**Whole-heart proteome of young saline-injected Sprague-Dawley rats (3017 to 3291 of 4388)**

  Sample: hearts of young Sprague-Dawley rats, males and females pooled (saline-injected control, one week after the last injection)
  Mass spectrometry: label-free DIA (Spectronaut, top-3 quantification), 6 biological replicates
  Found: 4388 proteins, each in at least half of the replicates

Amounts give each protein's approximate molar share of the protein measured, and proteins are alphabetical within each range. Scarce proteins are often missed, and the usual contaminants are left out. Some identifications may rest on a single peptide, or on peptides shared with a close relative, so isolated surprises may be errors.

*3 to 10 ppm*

| gene | protein id | name |
| --- | --- | --- |
| A0A0G2K5D2 | A0A0G2K5D2 |  |
| A1bg | Q9EPH1 | Alpha-1B-glycoprotein |
| AABR07065814.2 | F1LZ11 | Ig-like domain-containing protein |
| Abca8a | D3ZCF8 | ATP-binding cassette, subfamily A (ABC1), member 8a |
| Abcf3 | Q66H39 | ATP-binding cassette sub-family F member 3 |
| Abhd5 | Q6QA69 | 1-acylglycerol-3-phosphate O-acyltransferase ABHD5 |
| Ablim3 | F1M8U2 | Actin binding LIM protein family, member 3 |
| Abraxas2 | D4A415 | Abraxas 2, BRISC complex subunit |
| Adss | D4AEP0 |  |
| Afdn | F1LT10 | Afadin, adherens junction formation factor |
| Akap13 | F1M3G7 | A-kinase anchor protein 13 |
| Akr1b8 | A0A0G2JT64 |  |
| Alg2 | G3V6U3 | Alpha-1,3/1,6-mannosyltransferase ALG2 |
| Alpl | A0A0G2K0X8 |  |
| Alpl | P08289 | Alkaline phosphatase, tissue-nonspecific isozyme |
| Amacr | P70473 | Alpha-methylacyl-CoA racemase |
| Ank2 | A0A0G2JZ56 |  |
| Ankmy1 | M0RC04 | Ankyrin repeat and MYND domain containing 1 |
| Anpep | P15684 | Aminopeptidase N |
| Ap1s2 | B2GV08 |  |
| Appl2 | B4F779 | DCC-interacting protein 13-beta |
| Arhgap17 | Q99N37 | Rho GTPase-activating protein 17 |
| Armc10 | B1WBW4 | Armadillo repeat-containing protein 10 |
| Arsb | P50430 | Arylsulfatase B |
| Asap2 | A0A0G2K808 | ArfGAP with SH3 domain, ankyrin repeat and PH domain 2 |
| Atcay | Q1M168 | Caytaxin |
| Atl3 | A0A0G2JSS9 | Atlastin GTPase 3 |
| Atp6v1c1 | Q5FVI6 | V-type proton ATPase subunit C 1 |
| Bag1 | F1LRM5 | BAG family molecular chaperone regulator 1 |
| Bax | G3V8T9 | Apoptosis regulator BAX |
| Bche | Q9JKC1 | Carboxylic ester hydrolase |
| Bclaf1 | B1WC16 | BCL2-associated transcription factor 1, isoform CRA_a |
| Bin1 | O08839 | Myc box-dependent-interacting protein 1 |
| Bola3 | D3ZT98 | BolA-like protein 3 |
| Brox | Q4V8K5 | BRO1 domain-containing protein BROX |
| Btf3 | Q5U3Y8 | Transcription factor BTF3 |
| C19h1orf198 | D3ZY47 | Similar to human chromosome 1 open reading frame 198 |
| C1h11orf58 | G3V8R0 | Small acidic protein |
| C1qc | A0A0H2UHK1 |  |
| Cars1 | G3V9K0 | Cysteine--tRNA ligase, cytoplasmic |
| Cbx5 | B2RYU7 | Cbx5 protein |
| Cdc73 | Q4V8C8 | Parafibromin |
| Cdh5 | A0A0G2K0I6 |  |
| Cdkn1b | O08769 | Cyclin-dependent kinase inhibitor 1B |
| Chd4 | E9PU01 | Chromodomain-helicase-DNA-binding protein 4 |
| Chtopl1 | M0RDD7 | Chromatin target of PRMT1-like 1 |
| Ckap5 | F1M949 | Cytoskeleton-associated protein 5 |
| Cnot1 | G3V7M0 | CCR4-NOT transcription complex, subunit 1 |
| Cog3 | Q5XHZ8 | Conserved oligomeric Golgi complex subunit 3 |
| Col1a2 | F1LS40 | Collagen type I alpha 2 chain |
| Col3a1 | P13941 | Collagen alpha-1(III) chain |
| Commd3 | Q6P9U3 | COMM domain-containing protein 3 |
| Copg2 | A0A0H2UHV9 | Coatomer subunit gamma |
| Cox15 | D4A414 | Cytochrome c oxidase assembly homolog COX15 |
| Cpe | D4A8X4 |  |
| Cpn1 | Q9EQV8 | Carboxypeptidase N catalytic chain |
| Cpt1a | P32198 | Carnitine O-palmitoyltransferase 1, liver isoform |
| Crbn | Q56AP7 | Protein cereblon |
| Creg1 | B2GUX7 | Cellular repressor of E1A-stimulated genes 1 |
| Crybg3 | M0RDY6 | Crystallin beta-gamma domain containing 3 |
| Csnk2a2 | B4F7A9 | Casein kinase II subunit alpha |
| Cstf2 | A0A0G2JWP1 | Cleavage stimulation factor subunit 2 |
| Cyrib | B2GUZ9 | Fam49b protein |
| Dab2 | F1LMP9 | Disabled homolog 2 |
| Dad1 | P61805 | Dolichyl-diphosphooligosaccharide--protein glycosyltransferase subunit DAD1 |
| Dcakd | Q6AY55 | Dephospho-CoA kinase domain-containing protein |
| Dcun1d2 | A0A0U1RRP2 | DCN1-like protein |
| Ddx19a | Q68FX3 | RNA helicase |
| Ddx42 | D4A031 | ATP-dependent RNA helicase DDX42 |
| Dhrs7 | D4A0T8 | Dehydrogenase/reductase 7 |
| Dhrs7b | Q5RJY4 | Dehydrogenase/reductase SDR family member 7B |
| Dnaja1 | P63036 | DnaJ homolog subfamily A member 1 |
| Dnajb11 | Q6TUG0 | DnaJ homolog subfamily B member 11 |
| Dpp4 | F1M7X5 | Dipeptidyl peptidase 4 |
| Dus3l | M0RAY0 | tRNA-dihydrouridine(47) synthase [NAD(P)(+)] |
| Efl1 | D3ZXJ5 | Elongation factor-like GTPase 1 |
| Eif3m | D3ZAZ0 | Eukaryotic translation initiation factor 3 subunit M |
| Eif5b | A0A0H2UHV4 | Eukaryotic translation initiation factor 5B |
| Emb | O88775 | Embigin |
| Ephx1 | P07687 | Epoxide hydrolase 1 |
| Epn2 | Q505I9 | Epsin 2 |
| Eps15 | E9PSY8 | Epidermal growth factor receptor pathway substrate 15 |
| Erap1 | Q9JJ22 | Endoplasmic reticulum aminopeptidase 1 |
| Ergic1 | F1LU48 | Endoplasmic reticulum-Golgi intermediate compartment protein |
| Ermp1 | Q6UPR8 | Endoplasmic reticulum metallopeptidase 1 |
| Esam | A0A0G2JZL9 |  |
| Faf1 | F1LSQ0 | Fas associated factor 1 |
| Faf2 | A0A0G2JTA0 | Fas associated factor family member 2 |
| Fam45a | B2RZA3 | Fam45a protein |
| Fbxo30 | Q5XI67 | F-box only protein 30 |
| Fbxo7 | A0A0G2JXK7 | F-box only protein 7 |
| Fen1 | Q5XIP6 | Flap endonuclease 1 |
| Fkbp5 | Q5U2T9 |  |
| Fkbp8 | Q3B7U9 | Peptidyl-prolyl cis-trans isomerase FKBP8 |
| Fmo1 | P36365 | Flavin-containing monooxygenase 1 |
| Foxred1 | D3ZEH2 | FAD-dependent oxidoreductase domain-containing protein 1 |
| Gabarapl2 | P60522 | Gamma-aminobutyric acid receptor-associated protein-like 2 |
| Gba1 | B2RYC9 | Glucosylceramidase |
| Gbp2 | Q5PQW8 | Guanylate binding protein 2 |
| Gfer | Q63042 | FAD-linked sulfhydryl oxidase ALR |
| Gfod1 | D3ZR63 |  |
| Git1 | Q9Z272 | ARF GTPase-activating protein GIT1 |
| Git2 | Q66H91 | ARF GTPase-activating protein GIT2 |
| Glb1 | D3ZUM4 | Beta-galactosidase |
| Glg1 | G3V8G5 | Golgi apparatus protein 1 |
| Gm2a | Q6IN37 | GM2 ganglioside activator |
| Gna11 | G3V6Q6 | Guanine nucleotide-binding protein subunit alpha |
| Gns | Q32KJ5 | N-acetylglucosamine-6-sulfatase |
| Gopc | B4F775 | Golgi-associated PDZ and coiled-coil motif-containing protein |
| Gpc4 | Q642B0 | Glypican 4 |
| Gripap1 | Q9JHZ4 | GRIP1-associated protein 1 |
| Gtf3c4 | D3ZD80 | General transcription factor IIIC subunit 4 |
| Gtpbp3 | Q5PQQ1 | 5-taurinomethyluridine-[tRNA] synthase subunit GTPB3, mitochondrial |
| Hddc2 | D3ZKT8 | 5'-deoxynucleotidase HDDC2 |
| Homer3 | Q9Z2X5 | Homer protein homolog 3 |
| Hsd11b1 | P16232 | 11-beta-hydroxysteroid dehydrogenase 1 |
| Hspa12a | D3ZC55 | Heat shock 70 kDa protein 12A |
| Hypk | F1M8A5 |  |
| ifitm3 | P26376 | Interferon-induced transmembrane protein 3 |
| Ighv1-9 | M0RBX3 |  |
| Ipo4 | D4A2D7 | Importin 4 |
| Itga1 | P18614 | Integrin alpha-1 |
| Itga6 | G3V667 | Integrin subunit alpha 6 |
| Itgb3 | Q8R2H2 | Integrin beta-3 |
| Itsn1 | Q9WVE9 | Intersectin-1 |
| Kpna1 | P83953 | Importin subunit alpha-5 |
| Kpna2 | Q6P6T9 | Importin subunit alpha |
| Lars2 | A0A0G2K9E5 | leucine--tRNA ligase |
| LOC259245 | A0A096MK41 |  |
| Lonp2 | Q3MIB4 | Lon protease homolog 2, peroxisomal |
| Lpcat3 | Q5FVN0 | Lysophospholipid acyltransferase 5 |
| Lsm5 | D3ZBJ0 | U6 snRNA-associated Sm-like protein LSm5 |
| Lyn | Q07014 | Tyrosine-protein kinase Lyn |
| Mapkapk2 | F1M9C0 |  |
| Mbnl2 | F2Z3T4 | Muscleblind-like protein 2 |
| Mlec | Q5FVQ4 | Malectin |
| Mon2 | D3ZCG3 | Protein MON2 homolog |
| Mpc1 | P63031 | Mitochondrial pyruvate carrier 1 |
| Mpp7 | Q5U2Y3 | MAGUK p55 subfamily member 7 |
| Mrpl27 | D3ZTW8 | Mitochondrial ribosomal protein L27 |
| Mrpl33 | A0A0G2K791 | Large ribosomal subunit protein bL33m |
| Mrpl44 | Q4G067 |  |
| Mrpl54 | D3Z9K2 | Large ribosomal subunit protein mL54 |
| Mrps11 | D4A040 | Mitochondrial ribosomal protein S11 |
| Mrps24 | A0A0G2K9G3 |  |
| Mrps28 | A0A0G2K8L9 |  |
| Mrps30 | D4A833 | Mitochondrial ribosomal protein S30 |
| Mthfd1l | B2GUZ3 | Monofunctional C1-tetrahydrofolate synthase, mitochondrial |
| Mug2 | Q6IE52 | Murinoglobulin-2 |
| Naprt | G3V709 | Nicotinate phosphoribosyltransferase |
| Nars2 | A0A0G2K7D7 | asparagine--tRNA ligase |
| Ncstn | Q8CGU6 | Nicastrin |
| Nkiras2 | B4F776 | NFKB inhibitor interacting Ras-like 2 |
| Nme3 | G3V816 | Nucleoside diphosphate kinase |
| Nqo1 | P05982 | NAD(P)H dehydrogenase [quinone] 1 |
| Nubp2 | Q68FS1 | Cytosolic Fe-S cluster assembly factor NUBP2 |
| Nucb1 | Q63083 | Nucleobindin-1 |
| Nudt4 | Q99MY2 | Diphosphoinositol polyphosphate phosphohydrolase 2 |
| Nup155 | F1LS02 |  |
| Nup155 | A0A0G2K7T6 | Nucleoporin 155 |
| Osbpl6 | A0A0G2JZR1 | Oxysterol-binding protein |
| Osbpl9 | F1LRE5 | Oxysterol-binding protein |
| Ostf1 | R9PXU9 |  |
| P3h1 | A0A0G2K199 | procollagen-proline 3-dioxygenase |
| Pafah1b3 | O35263 | Platelet-activating factor acetylhydrolase IB subunit alpha1 |
| Palm2 | A0A096MIZ1 |  |
| Pck2 | F1LQJ7 | Phosphoenolpyruvate carboxykinase [GTP], mitochondrial |
| Pcyox1l | B5DEI0 | Pcyox1l protein |
| Pdcl3 | Q4KLJ8 | Phosducin-like protein 3 |
| Pdp2 | O88484 | [Pyruvate dehydrogenase [acetyl-transferring]]-phosphatase 2, mitochondrial |
| Pgrmc1 | A0A0H2UHK2 | Membrane-associated progesterone receptor component 1 |
| Pi4k2a | Q99M64 | Phosphatidylinositol 4-kinase type 2-alpha |
| Pip4k2c | O88370 | Phosphatidylinositol 5-phosphate 4-kinase type-2 gamma |
| Polr2b | G3V8Y5 | DNA-directed RNA polymerase subunit beta |
| Ppic | Q6AYQ9 | Peptidyl-prolyl cis-trans isomerase |
| Ppm1e | Q80Z30 | Protein phosphatase 1E |
| Ppme1 | Q4FZT2 | Protein phosphatase methylesterase 1 |
| Ppp1r13l | F1LW07 | Protein phosphatase 1, regulatory subunit 13 like |
| Ppp1r9b | B1H262 | Protein phosphatase 1, regulatory subunit 9B |
| Ppp2r5d | F1MAA3 | Serine/threonine-protein phosphatase 2A 56 kDa regulatory subunit |
| Ppp3cb | P20651 | Serine/threonine-protein phosphatase 2B catalytic subunit beta isoform |
| Ppt1 | P45479 | Palmitoyl-protein thioesterase 1 |
| Prkaa1 | P54645 | 5'-AMP-activated protein kinase catalytic subunit alpha-1 |
| Prkar2b | P12369 | cAMP-dependent protein kinase type II-beta regulatory subunit |
| Prkar2b | R9PXT9 |  |
| Prorsd1 | B2RZA5 |  |
| Psip1 | F1SW39 | PC4 and SFRS1-interacting protein |
| Ptbp3 | Q9Z118 | Polypyrimidine tract-binding protein 3 |
| Ptk2 | R9PXT6 |  |
| Ptpn6 | A0A0G2K064 | Tyrosine-protein phosphatase non-receptor type |
| Pxdn | A0A0G2JWB6 | Peroxidasin |
| Q38PF9 | Q38PF9 | AHNAK 1 |
| Q99N97 | Q99N97 | H-caldesmon |
| Rab12 | P35284 | Ras-related protein Rab-12 |
| Rab3d | Q63942 | GTP-binding protein Rab-3D |
| Rab5b | A1L1J8 | small monomeric GTPase |
| Rabgap1 | D3ZX42 | RAB GTPase activating protein 1 |
| Rap1gds1 | A0A0G2K1D2 | Rap1 GTPase-GDP dissociation stimulator 1 |
| Rbm20 | E9PT37 | RNA-binding protein 20 |
| Rcc1 | B1H227 | Regulator of chromosome condensation 1 |
| Rcn3 | A0A0G2K022 |  |
| Rilpl1 | D3ZUQ0 | RILP-like protein 1 |
| Rnf114 | Q6J2U6 | E3 ubiquitin-protein ligase RNF114 |
| Rprd1b | B5DEK0 | Regulation of nuclear pre-mRNA domain-containing protein |
| Rps6ka1 | F1LXV0 | Ribosomal protein S6 kinase |
| Rraga | Q63486 | Ras-related GTP-binding protein A |
| Rrm1 | Q5U2Q5 | Ribonucleoside-diphosphate reductase |
| S100a16 | B0BMX3 |  |
| Sae1 | Q6AXQ0 | SUMO-activating enzyme subunit 1 |
| Sart1 | Q5XIW8 | U4/U6.U5 tri-snRNP-associated protein 1 |
| Scfd1 | Q62991 | Sec1 family domain-containing protein 1 |
| Scly | Q68FT9 | Selenocysteine lyase |
| Sco1 | B0BNM7 | Sco1 protein |
| Sec22b | Q4KM74 | Vesicle-trafficking protein SEC22b |
| Sfxn3 | Q9JHY2 | Sideroflexin-3 |
| Shmt1 | Q6TXG7 | Serine hydroxymethyltransferase |
| Slc8a2 | A0A0G2JZK7 | Solute carrier family 8 member A2 |
| Sltm | A0A0G2K904 | SAFB-like transcription modulator |
| Smc3 | D4A1B9 | Structural maintenance of chromosomes protein |
| Smpd1 | Q5XIA6 | Sphingomyelin phosphodiesterase |
| Snca | P37377 | Alpha-synuclein |
| Snx4 | B2RYI6 | Sorting nexin-4 |
| Son | E9PTE1 | SON DNA and RNA binding protein |
| Sqor | B0BMT9 | Sulfide:quinone oxidoreductase, mitochondrial |
| Sqstm1 | O08623 | Sequestosome-1 |
| Sra1 | Q6QGW5 | Steroid receptor RNA activator 1 |
| Srrm1 | B2RYB3 | Serine/arginine repetitive matrix protein 1 |
| Srsf11 | A0A0G2QC38 | Serine and arginine rich splicing factor 11 |
| Sspn | D4ABT9 | Sarcospan |
| Strn4 | F1M6V8 |  |
| Stt3a | B4F7C9 | Dolichyl-diphosphooligosaccharide--protein glycosyltransferase subunit STT3A |
| Stx1a | A0A1E1ERK2 | Syntaxin-1A |
| Styxl2 | D3ZRM0 | Serine/threonine/tyrosine interacting like 2 |
| Sumo1 | Q5I0H3 | Small ubiquitin-related modifier 1 |
| Supt16h | D4A4J0 | FACT complex subunit |
| Supt5h | E9PTB2 | Transcription elongation factor SPT5 |
| Supv3l1 | Q5EBA1 | ATP-dependent RNA helicase SUPV3L1, mitochondrial |
| Susd2 | A0A0G2K0Q8 | Sushi domain containing 2 |
| Susd2 | D3ZEV8 |  |
| Syngr1 | A0A0U1RRP1 | Synaptogyrin 1 |
| Syt11 | O08835 | Synaptotagmin-11 |
| Tacc1 | A0A0G2K9K2 | Transforming, acidic coiled-coil containing protein 1 |
| Tanc1 | G3V917 | Protein TANC2 |
| Tatdn1 | M0R6T1 | Deoxyribonuclease TATDN1 |
| Tkfc | Q4KLZ6 | Triokinase/FMN cyclase |
| Tm9sf3 | D3ZUD8 | Transmembrane 9 superfamily member |
| Tmed4 | G3V6N2 | Transmembrane p24 trafficking protein 4 |
| Tmem186 | Q4KLZ1 | Transmembrane protein 186 |
| Tmem258b | D3ZS52 | Dolichyl-diphosphooligosaccharide-protein glycosyltransferase subunit TMEM258 |
| Tmx1 | Q52KJ9 | Thioredoxin-related transmembrane protein 1 |
| Tnni1 | A0A096MIZ5 | Troponin I1, slow skeletal type |
| Top2a | A0A0G2JUF8 |  |
| Trim21 | D4ACF2 | E3 ubiquitin-protein ligase TRIM21 |
| Trmt10c | Q5U2R4 | tRNA methyltransferase 10 homolog C |
| U2surp | D4A4B4 | U2 snRNP-associated SURP domain containing |
| Uba6 | D4A8H3 | Ubiquitin-like modifier-activating enzyme 6 |
| Ube2o | F1M403 | Ubiquitin-conjugating enzyme E2O |
| Ube4a | Q6P7A2 | Ubiquitin conjugation factor E4 A |
| Ubtf | P25977 | Nucleolar transcription factor 1 |
| Unc119b | A0A0G2K351 | Malectin |
| Usp10 | Q3KR59 | Ubiquitin carboxyl-terminal hydrolase 10 |
| Usp39 | B2GV41 | Ubiquitin carboxyl-terminal hydrolase 39 |
| Usp9y | A0A0G2JZU8 |  |
| Vps13c | D4A4K4 | Vacuolar protein sorting 13 homolog C |
| Vps35l | Q5XI83 | VPS35 endosomal protein-sorting factor-like |
| Vwf | F1M957 | von Willebrand factor |
| Wdr13 | G3V6Q3 | WD repeat domain 13 |
| Wdr26 | F1LTR1 | WD repeat-containing protein 26 |
| Wdr5 | Q498M4 | WD repeat-containing protein 5 |
| Wipf3 | Q9Z0G8 | WAS/WASL-interacting protein family member 3 |
| Wipi1 | B2RYM2 | WD repeat domain phosphoinositide-interacting protein 1 |
| Yrdc | Q499R4 | Threonylcarbamoyl-AMP synthase |
| Zc3h15 | Q6U6G5 | Zinc finger CCCH domain-containing protein 15 |
| Zfp326 | A0A0G2K9Y9 | DBIRD complex subunit ZNF326 |
| Zmpste24 | D4A5K6 | CAAX prenyl protease |